**Burkholderia cenocepacia Universal stress protein (BCAM1500)**

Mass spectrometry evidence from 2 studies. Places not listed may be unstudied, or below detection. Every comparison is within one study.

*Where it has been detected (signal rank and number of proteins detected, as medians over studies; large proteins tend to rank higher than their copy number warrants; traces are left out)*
- cultured cells	#270 of 2200 (2 studies, 91 to 440)

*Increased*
- pglL complemented vs pglL deletion, in Burkholderia cenocepacia K56-2 whole cells grown in LB: 1.9× (n=5)

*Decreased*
- pglL deletion vs wild type, in Burkholderia cenocepacia K56-2 whole cells grown in LB: 2× (n=5)
- OGC deletion vs wild type, in Burkholderia cenocepacia K56-2 whole cells grown in LB: 1.8× (n=5)
- pglL and OGC double deletion vs wild type, in Burkholderia cenocepacia K56-2 whole cells grown in LB: 1.6× (n=5)